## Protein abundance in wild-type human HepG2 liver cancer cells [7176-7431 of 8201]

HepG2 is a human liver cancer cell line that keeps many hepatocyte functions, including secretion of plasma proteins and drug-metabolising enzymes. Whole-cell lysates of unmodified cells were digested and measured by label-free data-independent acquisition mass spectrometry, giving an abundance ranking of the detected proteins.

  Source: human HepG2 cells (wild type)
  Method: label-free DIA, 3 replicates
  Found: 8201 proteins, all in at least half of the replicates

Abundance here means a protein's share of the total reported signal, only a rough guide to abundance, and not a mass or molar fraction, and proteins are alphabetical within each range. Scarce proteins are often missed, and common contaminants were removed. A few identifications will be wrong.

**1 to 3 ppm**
  ABHD14A (Protein ABHD14A) [Q9BUJ0]
  ABHD17B (Alpha/beta hydrolase domain-containing protein 17B) [Q5VST6]
  ABHD3 (Phospholipase ABHD3) [Q8WU67]
  ACSM2A (Acyl-coenzyme A synthetase ACSM2A, mitochondrial) [Q08AH3]
  ADCK5 (Uncharacterized aarF domain-containing protein kinase 5) [Q3MIX3]
  ADGRA3 (Adhesion G protein-coupled receptor A3) [Q8IWK6]
  ADGRG1 (Adhesion G-protein coupled receptor G1) [Q9Y653]
  ANG (Angiogenin) [P03950]
  ANKH (Mineralization regulator ANKH) [Q9HCJ1]
  ANKHD1-EIF4EBP3 (ANKHD1-EIF4EBP3 readthrough) [H7C0V5]
  ANKRD16 (Ankyrin repeat domain-containing protein 16) [Q6P6B7]
  ANKRD49 (Ankyrin repeat domain-containing protein 49) [Q8WVL7]
  AP5B1 (AP-5 complex subunit beta-1) [Q2VPB7]
  AP5M1 (AP-5 complex subunit mu-1) [Q9H0R1]
  APBA3 (Amyloid-beta A4 precursor protein-binding family A member 3) [O96018]
  ARID4B (AT-rich interactive domain-containing protein 4B) [Q4LE39]
  ARID5B (AT-rich interactive domain-containing protein 5B) [Q14865]
  ARL15 (ADP-ribosylation factor-like protein 15) [Q9NXU5]
  ASAP2 (Arf-GAP with SH3 domain, ANK repeat and PH domain-containing protein 2) [O43150]
  ASPM (Abnormal spindle-like microcephaly-associated protein) [Q8IZT6]
  ATAT1 (Alpha-tubulin N-acetyltransferase 1) [Q5SQI0]
  ATG2B (Autophagy-related protein 2 homolog B) [Q96BY7]
  ATP11B (Phospholipid-transporting ATPase) [H7C4W6]
  ATP13A3 (Polyamine-transporting ATPase 13A3) [A0A2R8Y635]
  ATP23 (Mitochondrial inner membrane protease ATP23 homolog) [Q9Y6H3]
  ATRIP (ATR-interacting protein) [Q8WXE1]
  B3GNTL1 (Queuosine-tRNA galactosyltransferase) [Q67FW5]
  B4GALT3 (Beta-1,4-galactosyltransferase 3) [O60512]
  BCL2L2 (Bcl-2-like protein 2) [Q92843]
  BLM (RecQ-like DNA helicase BLM) [P54132]
  BRF1 (Transcription factor IIIB 90 kDa subunit) [Q92994]
  BTBD9 (BTB/POZ domain-containing protein 9) [Q96Q07]
  C18orf32 (UPF0729 protein C18orf32) [Q8TCD1]
  C1RL (Complement C1r subcomponent-like protein) [Q9NZP8]
  C2orf42 (Uncharacterized protein C2orf42) [Q9NWW7]
  CCDC32 (Coiled-coil domain-containing protein 32) [Q9BV29]
  CCDC85B (Coiled-coil domain-containing protein 85B) [Q15834]
  CCNC (Cyclin-C) [P24863]
  CD14 (Monocyte differentiation antigen CD14) [P08571]
  CDIN1 (CDAN1-interacting nuclease 1) [Q9Y2V0]
  CENPH (Centromere protein H) [Q9H3R5]
  CENPI (Centromere protein I) [Q92674]
  CENPP (Centromere protein P) [Q6IPU0]
  CEP95 (Centrosomal protein of 95 kDa) [Q96GE4]
  CFAP410 (Cilia- and flagella-associated protein 410) [O43822]
  CFAP97 (Cilia- and flagella-associated protein 97) [Q9P2B7]
  CHCHD7 (Coiled-coil-helix-coiled-coil-helix domain-containing protein 7) [Q9BUK0]
  CHSY1 (Chondroitin sulfate synthase 1) [Q86X52]
  CISD3 (CDGSH iron-sulfur domain-containing protein 3, mitochondrial) [P0C7P0]
  CLCN3 (H(+)/Cl(-) exchange transporter 3) [P51790]
  COA4 (Cytochrome c oxidase assembly factor 4 homolog, mitochondrial) [Q9NYJ1]
  COL2A1 (Collagen alpha-1(II) chain) [P02458]
  COL4A1/COL4A5 (Collagen alpha-1(IV) chain) [P02462]
  COQ10B (Coenzyme Q-binding protein COQ10 homolog B, mitochondrial) [Q9H8M1]
  CPEB4 (Cytoplasmic polyadenylation element-binding protein 4) [Q17RY0]
  CRTC2 (CREB-regulated transcription coactivator 2) [Q53ET0]
  CRY2 (Cryptochrome-2) [Q49AN0]
  CRYBG2 (Beta/gamma crystallin domain-containing protein 2) [Q8N1P7]
  CTC1 (CST complex subunit CTC1) [Q2NKJ3]
  DGKE (Diacylglycerol kinase epsilon) [P52429]
  DNAJC15 (DnaJ homolog subfamily C member 15) [Q9Y5T4]
  DPP8 (Dipeptidyl peptidase 8) [Q6V1X1]
  DPY19L4 (Probable C-mannosyltransferase DPY19L4) [Q7Z388]
  DUSP14 (Dual specificity protein phosphatase 14) [O95147]
  DVL3 (Segment polarity protein dishevelled homolog DVL-3) [Q92997]
  EFNA1 (Ephrin-A1) [P20827]
  ELOVL1 (Very long chain fatty acid elongase 1) [Q9BW60]
  EPB41L4B (Band 4.1-like protein 4B) [Q9H329]
  EPOP (Elongin BC and Polycomb repressive complex 2-associated protein) [A6NHQ4]
  ETNK2 (Ethanolamine kinase 2) [Q9NVF9]
  FADS3 (Fatty acid desaturase 3) [Q9Y5Q0]
  FAM117B (Protein FAM117B) [Q6P1L5]
  FAM151A (Protein FAM151A) [Q8WW52]
  FAM219A (Protein FAM219A) [Q8IW50]
  FAM76B (Protein FAM76B) [Q5HYJ3]
  FANCE (Fanconi anemia group E protein) [Q9HB96]
  FBH1 (F-box DNA helicase 1) [Q8NFZ0]
  FBXL3 (F-box/LRR-repeat protein 3) [Q9UKT7]
  FBXO45 (F-box/SPRY domain-containing protein 1) [P0C2W1]
  FBXO5 (F-box only protein 5) [Q9UKT4]
  FBXW2 (F-box/WD repeat-containing protein 2) [Q9UKT8]
  FHIT (Bis(5'-adenosyl)-triphosphatase) [P49789]
  FOXJ3 (Forkhead box protein J3) [Q9UPW0]
  FURIN (Furin) [A0A7P0T8U2]
  FYN (Tyrosine-protein kinase Fyn) [P06241]
  GALNT10 (Polypeptide N-acetylgalactosaminyltransferase 10) [Q86SR1]
  GDPGP1 (GDP-D-glucose phosphorylase 1) [Q6ZNW5]
  GEN1 (Flap endonuclease GEN homolog 1) [Q17RS7]
  GFOD2 (Glucose-fructose oxidoreductase domain-containing protein 2) [Q3B7J2]
  GGNBP2 (Gametogenetin-binding protein 2) [Q9H3C7]
  GINM1 (Glycoprotein integral membrane protein 1) [Q9NU53]
  GMEB1 (Glucocorticoid modulatory element-binding protein 1) [Q9Y692]
  GRAMD2B (GRAM domain-containing protein 2B) [Q96HH9]
  GTF2H5 (General transcription factor IIH subunit 5) [Q6ZYL4]
  GTPBP2 (GTP-binding protein 2) [Q9BX10]
  HDAC7 (Histone deacetylase 7) [Q8WUI4]
  HERPUD1 (Homocysteine-responsive endoplasmic reticulum-resident ubiquitin-like domain member 1 protein) [Q15011]
  HID1 (Protein HID1) [Q8IV36]
  HNF4G (Hepatocyte nuclear factor 4-gamma) [Q14541]
  HS6ST1 (Heparan-sulfate 6-O-sulfotransferase 1) [O60243]
  HSF2 (Heat shock factor protein 2) [Q03933]
  IFT140 (Intraflagellar transport protein 140 homolog) [Q96RY7]
  IGFBP4 (Insulin-like growth factor-binding protein 4) [P22692]
  INAVA (Innate immunity activator protein) [Q3KP66]
  JADE3 (Protein Jade-3) [Q92613]
  JMJD4 (2-oxoglutarate and iron-dependent oxygenase JMJD4) [Q9H9V9]
  KALRN (Kalirin) [O60229]
  KANSL2 (KAT8 regulatory NSL complex subunit 2) [Q9H9L4]
  KDM5B (Lysine-specific demethylase 5B) [Q9UGL1]
  KLHL12 (Kelch-like protein 12) [Q53G59]
  KLHL25 (Kelch-like protein 25) [Q9H0H3]
  KLHL42 (Kelch-like protein 42) [Q9P2K6]
  KLHL7 (Kelch-like protein 7) [Q8IXQ5]
  KSR1 (Kinase suppressor of Ras 1) [Q8IVT5]
  L1RE1 (LINE-1 retrotransposable element ORF1 protein) [Q9UN81]
  LCOR (Ligand dependent nuclear receptor corepressor) [A0A6Q8PGP3]
  LDLRAP1 (Low density lipoprotein receptor adapter protein 1) [Q5SW96]
  LHFPL2 (LHFPL tetraspan subfamily member 2 protein) [Q6ZUX7]
  LNX2 (Ligand of Numb protein X 2) [Q8N448]
  LOXL4 (Lysyl oxidase homolog 4) [Q96JB6]
  LRP6 (Low-density lipoprotein receptor-related protein 6) [O75581]
  LRRC45 (Leucine-rich repeat-containing protein 45) [Q96CN5]
  M0R2G5 (Small integral membrane protein 7)
  MAPKAP1 (Target of rapamycin complex 2 subunit MAPKAP1) [Q9BPZ7]
  MARF1 (Meiosis regulator and mRNA stability factor 1) [Q9Y4F3]
  MBTPS2 (Membrane-bound transcription factor site-2 protease) [O43462]
  MDM2 (E3 ubiquitin-protein ligase Mdm2) [Q00987]
  METTL25 (Probable methyltransferase-like protein 25) [Q8N6Q8]
  MFSD3 (Major facilitator superfamily domain-containing protein 3) [Q96ES6]
  MIS18BP1 (Mis18-binding protein 1) [Q6P0N0]
  MMAA (Methylmalonic aciduria type A protein, mitochondrial) [Q8IVH4]
  MOB3A (MOB kinase activator 3A) [Q96BX8]
  MPV17 (Mitochondrial inner membrane protein Mpv17) [P39210]
  MSL3 (MSL complex subunit 3) [Q8N5Y2]
  NAALADL1 (Aminopeptidase NAALADL1) [Q9UQQ1]
  NACC2 (Nucleus accumbens-associated protein 2) [Q96BF6]
  NEXN (Nexilin) [Q0ZGT2]
  NKIRAS1 (NF-kappa-B inhibitor-interacting Ras-like protein 1) [Q9NYS0]
  NOL3 (Nucleolar protein 3) [O60936]
  NR2C2 (Nuclear receptor subfamily 2 group C member 2) [P49116]
  NRIP1 (Nuclear receptor-interacting protein 1) [P48552]
  NUDT6 (Nucleoside diphosphate-linked moiety X motif 6) [P53370]
  OGFOD2 (2-oxoglutarate and iron-dependent oxygenase domain-containing protein 2) [Q6N063]
  OIP5 (Protein Mis18-beta) [O43482]
  OLFML3 (Olfactomedin-like protein 3) [Q9NRN5]
  PACC1 (Proton-activated chloride channel) [Q9H813]
  PAN2 (PAN2-PAN3 deadenylation complex catalytic subunit PAN2) [Q504Q3]
  PATJ (InaD-like protein) [Q8NI35]
  PCSK1N (ProSAAS) [Q9UHG2]
  PHF20L1 (PHD finger protein 20-like protein 1) [A0A0A0MQS0]
  PIAS2 (E3 SUMO-protein ligase PIAS2) [O75928]
  PIBF1 (Progesterone-induced-blocking factor 1) [Q8WXW3]
  PIGM (GPI alpha-1,4-mannosyltransferase I, catalytic subunit) [Q9H3S5]
  PIP5K1C (Phosphatidylinositol 4-phosphate 5-kinase type-1 gamma) [O60331]
  PITX1 (Pituitary homeobox 1) [P78337]
  PJA2 (E3 ubiquitin-protein ligase Praja-2) [O43164]
  PKNOX1 (Homeobox protein PKNOX1) [P55347]
  PLD2 (Phospholipase D2) [O14939]
  PLEKHG3 (Pleckstrin homology domain-containing family G member 3) [A1L390]
  PLEKHG4 (Puratrophin-1) [Q58EX7]
  PLSCR1 (Phospholipid scramblase 1) [O15162]
  PPM1L (Protein phosphatase 1L) [Q5SGD2]
  PPP4R4 (Serine/threonine-protein phosphatase 4 regulatory subunit 4) [Q6NUP7]
  PRTG (Protogenin) [Q2VWP7]
  R3HDM4 (R3H domain-containing protein 4) [Q96D70]
  RAD54B (DNA repair and recombination protein RAD54B) [Q9Y620]
  RAPGEF2 (Rap guanine nucleotide exchange factor 2) [A0A2R8YGD3]
  RBSN (Rabenosyn-5) [Q9H1K0]
  RCBTB1 (RCC1 and BTB domain-containing protein 1) [Q8NDN9]
  REV3L (DNA polymerase zeta catalytic subunit) [O60673]
  RNF13 (E3 ubiquitin-protein ligase RNF13) [O43567]
  RNF34 (E3 ubiquitin-protein ligase RNF34) [Q969K3]
  RNF41 (E3 ubiquitin-protein ligase NRDP1) [Q9H4P4]
  RNFT1 (E3 ubiquitin-protein ligase RNFT1) [Q5M7Z0]
  RNPEPL1 (Aminopeptidase RNPEPL1) [Q9HAU8]
  RUSC1 (AP-4 complex accessory subunit RUSC1) [Q9BVN2]
  RYBP (RING1 and YY1-binding protein) [Q8N488]
  SCYL3 (Protein-associating with the carboxyl-terminal domain of ezrin) [Q8IZE3]
  SENP6 (Sentrin-specific protease 6) [Q9GZR1]
  SEPSECS (O-phosphoseryl-tRNA(Sec) selenium transferase) [Q9HD40]
  SERPINE2 (Glia-derived nexin) [P07093]
  SETD9 (SET domain-containing protein 9) [Q8NE22]
  SIK3 (Serine/threonine-protein kinase SIK3) [Q9Y2K2]
  SIRPA (Tyrosine-protein phosphatase non-receptor type substrate 1) [P78324]
  SLC25A21 (Mitochondrial 2-oxodicarboxylate carrier) [Q9BQT8]
  SLC25A25 (Mitochondrial adenyl nucleotide antiporter SLC25A25) [Q6KCM7]
  SLC25A26 (Mitochondrial S-adenosylmethionine carrier protein) [Q70HW3]
  SLC39A6 (Zinc transporter ZIP6) [Q13433]
  SLC44A2 (Choline transporter-like protein 2) [Q8IWA5]
  SLC9A1 (Sodium/hydrogen exchanger 1) [P19634]
  SLC9A7 (Sodium/hydrogen exchanger 7) [Q96T83]
  SLCO4C1 (Solute carrier organic anion transporter family member 4C1) [Q6ZQN7]
  SMAD3 (Mothers against decapentaplegic homolog 3) [P84022]
  SMCR8 (Guanine nucleotide exchange protein SMCR8) [Q8TEV9]
  SMO (Protein smoothened) [Q99835]
  SMPD2 (Sphingomyelin phosphodiesterase 2) [O60906]
  SNAP47 (Synaptosomal-associated protein 47) [Q5SQN1]
  SNAPC4 (snRNA-activating protein complex subunit 4) [Q5SXM2]
  SNURF (SNRPN upstream reading frame protein) [Q9Y675]
  SS18L1 (Calcium-responsive transactivator) [O75177]
  STARD13 (StAR-related lipid transfer protein 13) [Q9Y3M8]
  STEAP1 (STEAP1 protein) [Q9UHE8]
  STMN3 (Stathmin-3) [Q9NZ72]
  TAB2 (TGF-beta-activated kinase 1 and MAP3K7-binding protein 2) [Q9NYJ8]
  TBC1D8 (TBC1 domain family member 8) [O95759]
  TCEANC2 (Transcription elongation factor A N-terminal and central domain-containing protein 2) [Q96MN5]
  TCP11L1 (T-complex protein 11-like protein 1) [Q9NUJ3]
  TEAD1 (Transcriptional enhancer factor TEF-1) [P28347]
  TEP1 (Telomerase protein component 1) [Q99973]
  TERF1 (Telomeric repeat-binding factor 1) [P54274]
  TGS1 (Trimethylguanosine synthase) [Q96RS0]
  THBS4 (Thrombospondin-4) [P35443]
  TINF2 (TERF1 interacting nuclear factor 2) [A0A8V8TQ07]
  TIPIN (TIMELESS-interacting protein) [Q9BVW5]
  TLE5 (TLE family member 5) [Q08117]
  TMEM161B (Transmembrane protein 161B) [Q8NDZ6]
  TMEM260 (Protein O-mannosyl-transferase TMEM260) [Q9NX78]
  TMEM278 (Transmembrane protein 278) [A6NKF7]
  TMEM62 (Transmembrane protein 62) [Q0P6H9]
  TMEM63A (Mechanosensitive cation channel TMEM63A) [O94886]
  TNC (Tenascin) [P24821]
  TNIP1 (TNFAIP3-interacting protein 1) [Q15025]
  TNS2 (Tensin-2) [Q63HR2]
  TOM1L2 (TOM1-like protein 2) [Q6ZVM7]
  TRAFD1 (TRAF-type zinc finger domain-containing protein 1) [O14545]
  TRIM13 (E3 ubiquitin-protein ligase TRIM13) [O60858]
  TRIM5 (Tripartite motif-containing protein 5) [Q9C035]
  TRMT2B (tRNA (uracil-5-)-methyltransferase homolog B) [Q96GJ1]
  TSPAN13 (Tetraspanin-13) [O95857]
  TTC12 (Tetratricopeptide repeat protein 12) [Q9H892]
  TTC3 (E3 ubiquitin-protein ligase TTC3) [P53804]
  TTC33 (Tetratricopeptide repeat protein 33) [Q6PID6]
  UPRT (Uracil phosphoribosyltransferase homolog) [Q96BW1]
  UQCC6 (Ubiquinol-cytochrome c reductase complex assembly factor 6) [Q69YU5]
  USP2 (Ubiquitin carboxyl-terminal hydrolase 2) [O75604]
  USP42 (Ubiquitin carboxyl-terminal hydrolase 42) [Q9H9J4]
  USP54 (Ubiquitin carboxyl-terminal hydrolase 54) [Q70EL1]
  VWCE (von Willebrand factor C and EGF domain-containing protein) [Q96DN2]
  YAE1 (Protein YAE1 homolog) [Q9NRH1]
  ZBTB11 (Zinc finger and BTB domain-containing protein 11) [A0A994J7A5]
  ZBTB21 (Zinc finger and BTB domain-containing protein 21) [Q9ULJ3]
  ZBTB7B (Zinc finger and BTB domain-containing protein 7B) [O15156]
  ZBTB9 (Zinc finger and BTB domain-containing protein 9) [Q96C00]
  ZC3H8 (Zinc finger CCCH domain-containing protein 8) [Q8N5P1]
  ZCRB1 (Zinc finger CCHC-type and RNA-binding motif-containing protein 1) [Q8TBF4]
  ZFP36L1 (mRNA decay activator protein ZFP36) [G3V2P5]
  ZFPM1 (Zinc finger protein ZFPM1) [Q8IX07]
  ZFYVE26 (Zinc finger FYVE domain-containing protein 26) [Q68DK2]
  ZHX1 (Zinc fingers and homeoboxes protein 1) [Q9UKY1]
  ZMYM1 (Zinc finger MYM-type protein 1) [Q5SVZ6]
  ZNF195 (Zinc finger protein 195) [O14628]
  ZNF224 (Zinc finger protein 224) [Q9NZL3]
  ZNF277 (Zinc finger protein 277) [Q9NRM2]
  ZNF511 (Zinc finger protein 511) [Q8NB15]
  ZNF556 (Zinc finger protein 556) [Q9HAH1]
  ZNF740 (Zinc finger protein 740) [Q8NDX6]